Canis lupus GGT1 (Uncharacterized protein)

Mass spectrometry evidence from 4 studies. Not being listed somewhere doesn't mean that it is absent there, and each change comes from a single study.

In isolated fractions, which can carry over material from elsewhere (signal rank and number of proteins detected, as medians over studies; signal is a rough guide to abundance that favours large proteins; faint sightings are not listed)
- MDCK cells, extracellular vesicles: no. 130 of 680 (2 studies, 110 to 150)
- cecum, mucus: no. 660 of 2700 (1 study)
- distal colon, mucus: no. 830 of 3600 (1 study)
- proximal colon, mucus: no. 860 of 3200 (1 study)
- duodenum, mucus: no. 950 of 3300 (1 study)

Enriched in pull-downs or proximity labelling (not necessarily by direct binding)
- Pals1-APEX2-EGFP with H2O2 (0 min) vs no-peroxide control, in streptavidin pull-downs of APEX2 proximity-labelled proteins from MDCK-II cells: quantified only in Pals1 0 min (n=3)